Title: Metrnl (Meteorin-like protein) in Mus musculus

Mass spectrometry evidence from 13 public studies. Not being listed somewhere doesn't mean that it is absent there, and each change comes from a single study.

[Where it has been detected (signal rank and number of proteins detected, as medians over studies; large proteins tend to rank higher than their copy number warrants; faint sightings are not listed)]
• cerebrospinal fluid: #870 of 1900 (3 studies, 740 to 1000)
• IMG microglial cells: #2700 of 8100 (1 study)
• blood plasma: #1600 of 2400 (1 study)

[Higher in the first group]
• Compound 27 Elovl1 inhibitor (7 days) vs vehicle, in membrane fraction of bone marrow cells from INR leukemic mice co-cultured with bone marrow endothelial cells: 2.2x (n=3)
• wild-type C. rodentium-attached cells (6 dpi) vs uninfected, in EpCAM+ colonic epithelial cells sorted from distal colon of C57BL/6 mice: 2.2x (n=3)
• CRM12 C. rodentium-attached cells (6 dpi) vs uninfected, in EpCAM+ colonic epithelial cells sorted from distal colon of C57BL/6 mice: 2.1x (n=3)
• CCDC134 knockout vs control sgRen, in Hoxb8-immortalized myeloid progenitors from C57BL/6 mice differentiated into macrophages in culture: 1.6x (n=4)
• DMXAA (4 h) vs DMSO, in serum-free conditioned medium of mouse RAW264.7 macrophage cells: 2.1x (n=3)
• proximal tubule megalin deletion vs Cre-negative control, before cardiac arrest and CPR, in 24 h urine collections from adult LRP2(fl/fl);apoE-Cre mice: 12x (n=2)

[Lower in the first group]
• trametinib plus nintedanib (3 days) vs untreated, in secreted proteins in concentrated culture supernatant of mouse 9091 pancreatic cancer cells: 2.7x (n=3)
• trametinib plus nintedanib (7 days) vs untreated, in secreted proteins in concentrated culture supernatant of mouse 9091 pancreatic cancer cells: 2.7x (n=3)
• medium from Atg7 knockout adipocytes vs medium from wild type adipocytes, both on high-fat diet, in medium conditioned for 24 h by gonadal white adipose tissue adipocytes from high-fat-diet-fed mice: 3.1x (n=4)
• 450 mOsm/l medium vs 350 mOsm/l control, both at 37 °C, in quiescent primary lung fibroblasts from mice, grown to confluence in culture: 1.7x (n=2)
• 32 °C vs 37 °C, both in 350 mOsm/l medium, in quiescent primary lung fibroblasts from mice, grown to confluence in culture: 1.7x (n=2)